cdca9 (Borealin-2) in Xenopus laevis

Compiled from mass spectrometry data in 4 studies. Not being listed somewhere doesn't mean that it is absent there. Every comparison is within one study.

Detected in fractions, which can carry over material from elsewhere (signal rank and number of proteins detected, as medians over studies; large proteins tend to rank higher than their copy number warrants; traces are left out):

- egg extract, chromatin — rank 250 of 1100 (3 studies, 64 to 280)

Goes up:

- Ran-L43E and PEG 3350 (lamin assembly conditions) vs buffer only [sucrose gradient fraction 10 of interphase egg extract from Xenopus laevis]: 3.1-fold (n=3)

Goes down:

- UV-C irradiated DNA vs untreated DNA [sperm chromatin re-isolated from Xenopus laevis egg extract]: 2.9-fold (n=4)

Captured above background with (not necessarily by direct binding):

- SCAI-N antibody pull-down vs control IgG [antibody pull-downs from Xenopus laevis egg extract]: 5-fold (n=4)